TEF3 Elongation factor 3, Cryptococcus neoformans

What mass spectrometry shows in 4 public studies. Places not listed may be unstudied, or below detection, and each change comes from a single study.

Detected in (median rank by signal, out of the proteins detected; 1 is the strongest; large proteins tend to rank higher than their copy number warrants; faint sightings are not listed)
- cultured cells  #14 of 2700 (3 studies, 11 to 230)
- macrophages (Mus musculus with Cryptococcus neoformans)  #1200 of 6400 (1 study)
- macrophages (Mus musculus with Cryptococcus neoformans with Klebsiella pneumoniae)  #2900 of 5800 (1 study)

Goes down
- Cryptococcus neoformans KN99 cells; DMEM at 37°C and 5% CO2 vs YPD at 30°C, wild type: 1.9× (n=4)